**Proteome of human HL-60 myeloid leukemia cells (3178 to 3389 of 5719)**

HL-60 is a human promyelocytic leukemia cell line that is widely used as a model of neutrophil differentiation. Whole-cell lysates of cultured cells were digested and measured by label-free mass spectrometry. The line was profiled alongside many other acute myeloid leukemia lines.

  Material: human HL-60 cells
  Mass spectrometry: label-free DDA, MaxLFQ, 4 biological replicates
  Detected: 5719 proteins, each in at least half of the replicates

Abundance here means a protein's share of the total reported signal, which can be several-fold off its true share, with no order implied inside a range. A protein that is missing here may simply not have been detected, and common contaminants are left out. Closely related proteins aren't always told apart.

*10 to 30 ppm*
  AAGAB [Q6PD74]
  ACAP1 [Q15027]
  AK4 [P27144]
  AKR1B1 [P15121]
  ALG2 [Q9H553]
  ALG6 [Q9Y672]
  ALOX5AP [P20292]
  ANAPC5 [Q9UJX4]
  AP2S1 [P53680]
  APIP [Q96GX9]
  ARHGAP35 [Q9NRY4]
  ARMT1 [Q9H993]
  ARRB2 [P32121]
  ASMTL [O95671]
  ASPSCR1 [Q9BZE9]
  ATP6V0A1 [Q93050]
  ATRX [P46100]
  BCL2L13 [Q9BXK5]
  BCR [P11274]
  BRPF1 [P55201]
  BUD23 [O43709]
  BUD31 [P41223]
  C8orf33 [Q9H7E9]
  C8orf82 [Q6P1X6]
  CACNA2D1 [P54289]
  CAPN7 [Q9Y6W3]
  CARD9 [Q9H257]
  CASP8 [Q14790]
  CBL [P22681]
  CBX4 [O00257]
  CCNK [O75909]
  CDAN1 [Q8IWY9]
  CDC27 [P30260]
  CEP131 [Q9UPN4]
  CHEK1 [O14757]
  CHMP2A [O43633]
  CIAO3 [Q9H6Q4]
  CIT [O14578]
  CLCN7 [P51798]
  CMSS1 [Q9BQ75]
  CNOT2 [Q9NZN8]
  CNTRL [Q7Z7A1]
  COG1 [Q8WTW3]
  COG3 [Q96JB2]
  COMMD1 [Q8N668]
  COPS8 [Q99627]
  COQ7 [Q99807]
  COX6A1 [P12074]
  CPSF4 [O95639]
  CREBBP [Q92793]
  CST7 [O76096]
  CXorf38 [Q8TB03]
  CYBC1 [Q9BQA9]
  DCP1A [Q9NPI6]
  DCTD [P32321]
  DCTN3 [O75935]
  DENND4A [Q7Z401]
  DHRS4 [Q9BTZ2]
  DHX29 [Q7Z478]
  DLG1 [Q12959]
  DOP1B [Q9Y3R5]
  EGLN1 [Q9GZT9]
  ELOVL5 [Q9NYP7]
  EPDR1 [Q9UM22]
  ERAL1 [O75616]
  ERCC3 [P19447]
  EXOSC5 [Q9NQT4]
  FAM91A1 [Q658Y4]
  FES [P07332]
  FGD3 [Q5JSP0]
  FOCAD [Q5VW36]
  GATB [O75879]
  GCLC [P48506]
  GLA [P06280]
  GPHN [Q9NQX3]
  GTF2B [Q00403]
  GTF3C3 [Q9Y5Q9]
  HERC2 [O95714]
  HIRIP3 [Q9BW71]
  HMBS [P08397]
  HSDL1 [Q3SXM5]
  HSPA13 [P48723]
  INPP5B [P32019]
  INSR [P06213]
  INTS11 [Q5TA45]
  IRAK1 [P51617]
  IRGQ [Q8WZA9]
  ITPR3 [Q14573]
  KAT8 [Q9H7Z6]
  KATNB1 [Q9BVA0]
  KGD4 [P82909]
  KIF15 [Q9NS87]
  KMT2D [O14686]
  KRTCAP2 [Q8N6L1]
  LARP4B [Q92615]
  LIMD2 [Q9BT23]
  LRRC8D [Q7L1W4]
  LSM3 [P62310]
  LZIC [Q8WZA0]
  MANBA [O00462]
  MAVS [Q7Z434]
  MCM3AP [O60318]
  MED12 [Q93074]
  MED23 [Q9ULK4]
  MFAP1 [P55081]
  MFF [Q9GZY8]
  MICOS10 [Q5TGZ0]
  MMGT1 [Q8N4V1]
  MORC2 [Q9Y6X9]
  MPG [P29372]
  MRM3 [Q9HC36]
  MRPL21 [Q7Z2W9]
  MRPL33 [O75394]
  MTCH1 [Q9NZJ7]
  NCBP2 [P52298]
  NCDN [Q9UBB6]
  NDUFAF1 [Q9Y375]
  NEMP1 [O14524]
  NFKB2 [Q00653]
  NOP10 [Q9NPE3]
  NSA2 [O95478]
  NT5C [Q8TCD5]
  NUDT15 [Q9NV35]
  NUDT4 [Q9NZJ9]
  OGFOD3 [Q6PK18]
  ORC2 [Q13416]
  OSBPL1A [Q9BXW6]
  PBK [Q96KB5]
  PDLIM7 [Q9NR12]
  PDZD8 [Q8NEN9]
  PEX3 [P56589]
  PFDN4 [Q9NQP4]
  PIGG [Q5H8A4]
  PIP4K2A [P48426]
  PNKD [Q8N490]
  PNKP [Q96T60]
  POLE4 [Q9NR33]
  POLR3C [Q9BUI4]
  POLR3E [Q9NVU0]
  PPIL2 [Q13356]
  PRKCB [P05771]
  PRPF39 [Q86UA1]
  PRPSAP1 [Q14558]
  PSME3IP1 [Q9GZU8]
  PTDSS2 [Q9BVG9]
  PTP4A2 [Q12974]
  PTPRCAP [Q14761]
  PYCR3 [Q53H96]
  QPCTL [Q9NXS2]
  QPRT [Q15274]
  R3HDM1 [Q15032]
  RAB9A [P51151]
  RABL6 [Q3YEC7]
  RBBP5 [Q15291]
  RBM5 [P52756]
  RBM7 [Q9Y580]
  RBPJ [Q06330]
  RCC1L [Q96I51]
  RILPL2 [Q969X0]
  RING1 [Q06587]
  RINT1 [Q6NUQ1]
  RIOX2 [Q8IUF8]
  RMND1 [Q9NWS8]
  RPS6KB1 [P23443]
  SAMD9 [Q5K651]
  SAR1B [Q9Y6B6]
  SCML2 [Q9UQR0]
  SCPEP1 [Q9HB40]
  SEPHS1 [P49903]
  SERINC1 [Q9NRX5]
  SH3GL1 [Q99961]
  SLC37A4 [O43826]
  SLU7 [O95391]
  SMAD3 [P84022]
  SMIM11 [P58511]
  SPC24 [Q8NBT2]
  SPI1 [P17947]
  STAG3 [Q9UJ98]
  STAT5B [P51692]
  STAU2 [Q9NUL3]
  STK24 [Q9Y6E0]
  TBC1D2B [Q9UPU7]
  TDP1 [Q9NUW8]
  THG1L [Q9NWX6]
  TIMM8A [O60220]
  TNFAIP2 [Q03169]
  TOR1AIP2 [Q8NFQ8]
  TPRKB [Q9Y3C4]
  TRAPPC5 [Q8IUR0]
  TRIM24 [O15164]
  TTC17 [Q96AE7]
  TUT7 [Q5VYS8]
  TWNK [Q96RR1]
  TYW3 [Q6IPR3]
  UBE2E1 [P51965]
  UBE2J1 [Q9Y385]
  UBE2Q1 [Q7Z7E8]
  UFD1 [Q92890]
  UPF3B [Q9BZI7]
  USP11 [P51784]
  USP22 [Q9UPT9]
  USP36 [Q9P275]
  UTP11 [Q9Y3A2]
  VAMP7 [P51809]
  VMP1 [Q96GC9]
  VPS28 [Q9UK41]
  WDR48 [Q8TAF3]
  WIZ [O95785]
  XPC [Q01831]
  ZC3H4 [Q9UPT8]
  ZNF143 [P52747]
  ZNF451 [Q9Y4E5]